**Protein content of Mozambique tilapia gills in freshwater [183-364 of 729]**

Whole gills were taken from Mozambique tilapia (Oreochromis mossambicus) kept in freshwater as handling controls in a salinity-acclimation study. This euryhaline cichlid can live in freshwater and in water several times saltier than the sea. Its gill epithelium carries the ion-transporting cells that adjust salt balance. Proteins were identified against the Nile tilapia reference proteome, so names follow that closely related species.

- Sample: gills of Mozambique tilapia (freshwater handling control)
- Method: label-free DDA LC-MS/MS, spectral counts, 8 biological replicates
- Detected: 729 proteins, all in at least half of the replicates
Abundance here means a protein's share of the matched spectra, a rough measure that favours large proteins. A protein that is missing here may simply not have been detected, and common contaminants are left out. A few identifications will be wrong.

Rank,Gene or accession,Description,Amount (%),Found in
183,XP_003442045.1,band 3 anion exchange protein,0.13,8/8
184,XP_003444996.1,staphylococcal nuclease domain-containing protein 1 isoform X1,0.12,8/8
185,XP_019214382.1,,0.12,8/8
186,XP_003448420.1,adenosylhomocysteinase,0.12,8/8
187,XP_003456322.1,"60 kDa heat shock protein, mitochondrial",0.12,8/8
188,XP_019203149.2,serotransferrin,0.12,8/8
189,XP_005467602.1,neutral alpha-glucosidase AB isoform X3,0.12,8/8
190,XP_005458876.1,tubulin beta chain,0.12,8/8
191,XP_003460107.1,calpain-2 catalytic subunit isoform X1,0.12,8/8
192,XP_005458822.1,,0.12,8/8
193,XP_003442910.1,"glycogen phosphorylase, liver form",0.12,8/8
194,XP_003458204.1,cofilin-2,0.12,8/8
195,XP_003458127.1,actin-related protein 2/3 complex subunit 2,0.12,8/8
196,XP_003445358.1,translationally-controlled tumor protein,0.12,8/8
197,XP_003438963.1,,0.12,8/8
198,XP_019207061.1,,0.11,8/8
199,XP_003450542.1,uncharacterized protein apo14kda,0.11,8/8
200,XP_003445741.1,60S acidic ribosomal protein P2,0.11,8/8
201,XP_003459589.1,histone H1-like,0.11,8/8
202,XP_003457778.1,"40S ribosomal protein S4, X isoform",0.11,8/8
203,XP_003442496.1,,0.11,8/8
204,XP_003443274.1,3-mercaptopyruvate sulfurtransferase,0.11,8/8
205,XP_003439750.1,alpha-aminoadipic semialdehyde dehydrogenase,0.11,8/8
206,XP_013127692.1,,0.11,8/8
207,XP_005458581.1,junction plakoglobin,0.11,8/8
208,XP_019204662.1,serine/threonine-protein phosphatase PP1-beta catalytic subunit isoform X1,0.11,8/8
209,XP_003446896.1,ADP/ATP translocase 2,0.11,8/8
210,XP_003444749.1,fructose-bisphosphate aldolase B,0.11,8/8
211,XP_019219950.1,collagen alpha-6(VI) chain isoform X1,0.11,8/8
212,XP_003456078.1,"phosphate carrier protein, mitochondrial isoform X1",0.11,8/8
213,XP_013125762.1,heterogeneous nuclear ribonucleoprotein A0,0.1,8/8
214,XP_003456940.1,ras GTPase-activating-like protein IQGAP1,0.1,8/8
215,XP_003439905.1,"ATP synthase subunit delta, mitochondrial",0.1,8/8
216,XP_003443517.1,60S ribosomal protein L7,0.1,8/8
217,XP_003449725.1,40S ribosomal protein S3a,0.1,8/8
218,XP_005457144.1,phosphoglucomutase-1,0.1,8/8
219,XP_003447562.1,peptidyl-prolyl cis-trans isomerase B,0.1,8/8
220,XP_003449154.1,"serine--tRNA ligase, cytoplasmic",0.1,8/8
221,XP_003451482.1,voltage-dependent anion-selective channel protein 1,0.1,8/8
222,XP_003450745.1,,0.1,8/8
223,XP_003459594.1,cytoplasmic dynein 1 heavy chain 1 isoform X1,0.1,8/8
224,XP_005473942.1,hyaluronan-binding protein 2 isoform X1,0.1,8/8
225,XP_003442717.1,"cytochrome b-c1 complex subunit 1, mitochondrial",0.099,8/8
226,XP_019206636.1,,0.098,6/8
227,XP_003453757.1,14-3-3 protein epsilon isoform X1,0.098,8/8
228,XP_003453790.1,40S ribosomal protein S15a,0.098,8/8
229,XP_003448535.1,calreticulin,0.097,8/8
230,XP_003444374.1,,0.097,7/8
231,XP_003438234.1,cold-inducible RNA-binding protein isoform X1,0.097,8/8
232,XP_003455397.1,profilin-2 isoform X2,0.096,8/8
233,XP_003452717.1,glutamine--fructose-6-phosphate aminotransferase [isomerizing] 1,0.095,8/8
234,XP_003445489.1,tubulin beta-4B chain,0.095,8/8
235,XP_003448795.2,histone H1.10,0.095,8/8
236,XP_003452497.4,protein S100-A13,0.094,8/8
237,XP_003448120.1,"ATP synthase subunit gamma, mitochondrial isoform X1",0.094,7/8
238,rps12,Small ribosomal subunit protein eS12,0.094,7/8
239,XP_003455870.1,SH3 domain-binding glutamic acid-rich-like protein,0.093,7/8
240,XP_003442341.1,coatomer subunit beta,0.093,6/8
241,XP_003452012.1,voltage-dependent anion-selective channel protein 2,0.093,8/8
242,XP_019203421.1,myosin-7,0.093,7/8
243,XP_005462494.1,coatomer subunit delta,0.092,8/8
244,XP_003452180.1,60S ribosomal protein L9,0.092,8/8
245,XP_003452876.1,40S ribosomal protein S2,0.091,8/8
246,XP_003449329.2,TRPM8 channel-associated factor homolog,0.089,8/8
247,XP_003449374.1,transgelin isoform X2,0.089,8/8
248,XP_003446142.1,"ATP synthase subunit alpha, mitochondrial",0.089,8/8
249,XP_003439510.1,protein SET,0.089,8/8
250,XP_003444865.1,glutathione S-transferase Mu 3,0.089,8/8
251,XP_003438501.2,histone H1.0-B,0.088,8/8
252,XP_003454037.1,sarcoplasmic/endoplasmic reticulum calcium ATPase 1 isoform X1,0.088,8/8
253,XP_003439355.1,proteasome activator complex subunit 2,0.087,8/8
254,XP_005479202.1,sulfhydryl oxidase 1,0.087,8/8
255,XP_003456351.1,14-3-3 protein epsilon isoform X1,0.086,8/8
256,XP_003445902.1,catenin alpha-1,0.085,8/8
257,XP_003459471.1,"stress-70 protein, mitochondrial",0.085,8/8
258,XP_003446889.1,lipocalin,0.084,6/8
259,XP_003454134.1,calpain-9,0.084,8/8
260,XP_025767026.1,,0.083,7/8
261,XP_003443122.3,40S ribosomal protein SA,0.083,8/8
262,XP_003451720.1,transitional endoplasmic reticulum ATPase,0.083,8/8
263,XP_003439893.1,tropomyosin alpha-4 chain isoform X4,0.082,8/8
264,XP_003458719.1,26S proteasome regulatory subunit 7,0.082,8/8
265,XP_003444095.3,"fatty acid-binding protein, heart",0.082,8/8
266,XP_003441862.2,annexin A4,0.082,8/8
267,XP_019202140.1,leukocyte elastase inhibitor,0.082,8/8
268,XP_003452062.1,NADH-cytochrome b5 reductase 3,0.081,6/8
269,XP_003459856.1,anterior gradient protein 2 homolog,0.08,8/8
270,XP_003454240.1,40S ribosomal protein S6,0.08,8/8
271,XP_003447575.1,thioredoxin,0.08,8/8
272,XP_005452619.2,septin-8-A isoform X2,0.079,8/8
273,XP_003452273.1,"hydroxyacyl-coenzyme A dehydrogenase, mitochondrial",0.079,8/8
274,XP_005455163.1,septin-7,0.079,8/8
275,XP_003443940.1,,0.079,5/8
276,XP_003451438.1,AP-1 complex subunit beta-1,0.078,8/8
277,XP_003455534.1,peptidyl-prolyl cis-trans isomerase,0.078,8/8
278,XP_003460147.1,40S ribosomal protein S20,0.078,8/8
279,XP_003456428.1,flavin reductase (NADPH),0.077,8/8
280,XP_003456470.1,ammonium transporter Rh type B,0.076,8/8
281,XP_003459521.1,eukaryotic translation initiation factor 5A-1,0.076,8/8
282,XP_003438780.1,"cytochrome b-c1 complex subunit 2, mitochondrial isoform X2",0.076,8/8
283,XP_005452602.1,,0.075,8/8
284,XP_003459537.1,proteasome activator complex subunit 1,0.075,8/8
285,XP_003458480.1,serine/threonine-protein phosphatase 2A catalytic subunit beta isoform,0.075,8/8
286,XP_003449335.1,TRPM8 channel-associated factor homolog,0.075,8/8
287,XP_003445650.1,serine protease inhibitor A3K,0.075,8/8
288,XP_003456595.1,glutathione S-transferase theta-3 isoform X2,0.073,7/8
289,XP_003448996.1,calpain small subunit 1,0.073,8/8
290,XP_003439943.1,peroxiredoxin-6,0.073,7/8
291,XP_003456401.1,"cytochrome b-c1 complex subunit 2, mitochondrial",0.072,8/8
292,XP_003452292.2,,0.072,8/8
293,XP_003453593.3,fetuin-B,0.072,8/8
294,XP_003450524.1,"peroxiredoxin-5, mitochondrial",0.072,7/8
295,XP_003444636.1,elongation factor 1-gamma,0.072,8/8
296,XP_003446212.1,"aldehyde dehydrogenase, mitochondrial",0.071,8/8
297,XP_003450544.2,40S ribosomal protein S19,0.071,8/8
298,XP_003446303.1,"trifunctional enzyme subunit beta, mitochondrial",0.07,8/8
299,XP_005452412.1,sodium/potassium-transporting ATPase subunit alpha-1 isoform X4,0.07,8/8
300,XP_003447511.1,coatomer subunit alpha,0.07,8/8
301,XP_003446165.1,,0.07,8/8
302,XP_003452633.1,cathepsin D,0.07,8/8
303,XP_013125275.1,,0.069,7/8
304,XP_003458996.1,ceruloplasmin,0.069,7/8
305,XP_019221888.1,B-cadherin,0.069,6/8
306,XP_003454172.1,puromycin-sensitive aminopeptidase isoform X1,0.068,8/8
307,XP_005464118.1,collagen alpha-5(IV) chain isoform X1,0.067,8/8
308,XP_003444659.1,cofilin-1,0.067,7/8
309,XP_003442292.1,"cytochrome c oxidase subunit 4 isoform 1, mitochondrial",0.067,7/8
310,XP_005461555.1,plasminogen,0.066,8/8
311,XP_003457109.1,3-hydroxyacyl-CoA dehydrogenase type-2,0.066,8/8
312,XP_003442055.1,LIM and SH3 domain protein 1 isoform X1,0.066,7/8
313,XP_003452311.1,acidic leucine-rich nuclear phosphoprotein 32 family member B,0.066,8/8
314,XP_025760689.1,alpha-2-macroglobulin,0.066,8/8
315,XP_003440740.1,proteasome subunit alpha type-6,0.066,8/8
316,XP_003442652.1,60S ribosomal protein L3,0.065,8/8
317,XP_005449922.1,heterogeneous nuclear ribonucleoprotein U,0.065,8/8
318,XP_003437649.1,60S ribosomal protein L12 isoform X1,0.065,8/8
319,XP_019207136.1,NLR family CARD domain-containing protein 3-like,0.065,8/8
320,XP_003451897.2,deoxyribonuclease-1 isoform X1,0.065,8/8
321,XP_003440941.1,hemopexin,0.065,8/8
322,XP_003457062.1,,0.064,8/8
323,XP_003451083.1,"3-ketoacyl-CoA thiolase, mitochondrial",0.064,8/8
324,XP_003451088.1,septin-2,0.064,8/8
325,XP_003443545.1,protein disulfide-isomerase A4,0.063,7/8
326,XP_003440565.1,ubiquitin-conjugating enzyme E2 N,0.063,8/8
327,XP_003442099.1,40S ribosomal protein S11,0.062,7/8
328,XP_019220688.1,sorcin,0.062,8/8
329,XP_025757396.1,basement membrane-specific heparan sulfate proteoglycan core protein isoform X1,0.062,8/8
330,XP_019222906.1,von Willebrand factor A domain-containing protein 5A isoform X45,0.062,8/8
331,XP_019222038.1,glutathione S-transferase omega-1,0.061,8/8
332,XP_005464262.1,laminin subunit gamma-1 isoform X2,0.061,8/8
333,XP_005450465.1,fibronectin,0.061,8/8
334,XP_025766679.1,adenylosuccinate synthetase isozyme 2 isoform X2,0.059,8/8
335,gnb2l1,Small ribosomal subunit protein RACK1,0.059,8/8
336,XP_003455715.1,sulfotransferase 6B1,0.059,7/8
337,XP_005453304.1,calnexin,0.059,8/8
338,XP_003445019.1,ubiquitin-conjugating enzyme E2 N,0.058,8/8
339,XP_003452493.1,ictacalcin,0.058,7/8
340,XP_005447767.1,bifunctional glutamate/proline--tRNA ligase isoform X2,0.058,8/8
341,XP_005451353.1,eosinophil peroxidase,0.058,8/8
342,XP_005475040.1,ezrin,0.057,7/8
343,XP_013124905.2,synaptic vesicle membrane protein VAT-1 homolog,0.057,8/8
344,XP_003453441.3,guanine nucleotide-binding protein subunit alpha-13,0.056,7/8
345,XP_003454576.1,protein/nucleic acid deglycase DJ-1,0.056,7/8
346,XP_025757924.1,lactose-binding lectin l-2-like,0.056,6/8
347,XP_005460911.1,flotillin-2 isoform X2,0.056,7/8
348,XP_003450541.1,apolipoprotein C-I,0.056,8/8
349,XP_013125760.1,alcohol dehydrogenase class-3,0.056,8/8
350,XP_019220908.1,prothrombin,0.056,8/8
351,XP_019209064.1,,0.056,7/8
352,XP_005453492.1,creatine kinase B-type isoform X2,0.055,8/8
353,XP_013120473.2,,0.055,8/8
354,XP_003442453.1,"myosin regulatory light chain 2, skeletal muscle isoform",0.055,6/8
355,XP_003446886.1,"pyruvate dehydrogenase E1 component subunit alpha, mitochondrial",0.055,7/8
356,XP_005460136.2,"2-oxoglutarate dehydrogenase, mitochondrial",0.054,7/8
357,XP_003442064.1,prohibitin,0.054,8/8
358,XP_003453077.1,"isovaleryl-CoA dehydrogenase, mitochondrial",0.054,8/8
359,XP_003454024.1,"elongation factor Tu, mitochondrial",0.054,8/8
360,XP_003448191.1,60S ribosomal protein L10a isoform X1,0.054,7/8
361,XP_003440495.1,60S ribosomal protein L4,0.054,8/8
362,XP_003439886.2,"fumarate hydratase, mitochondrial",0.054,6/8
363,XP_003441568.1,proteasome subunit alpha type-5,0.053,7/8
364,XP_013129112.2,collagen alpha-5(IV) chain,0.053,8/8